# Subtilisin-like protease (LOC100815413), Glycine max

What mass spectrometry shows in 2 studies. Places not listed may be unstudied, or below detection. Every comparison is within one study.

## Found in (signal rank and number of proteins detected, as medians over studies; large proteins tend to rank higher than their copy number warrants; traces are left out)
leaf: no. 2700 of 7200 (1 study)
root: no. 3200 of 5500 (1 study)

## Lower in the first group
flooding (2 days) vs non-flooded, in wild type — roots including hypocotyl of 4-day-old soybean seedlings, cultivar Enrei — 1.6x (n=3)
flooding (2 days) vs non-flooded, in mutant line — roots including hypocotyl of 4-day-old soybean seedlings, flooding-tolerant mutant line — quantified only in Mutant control (n=3)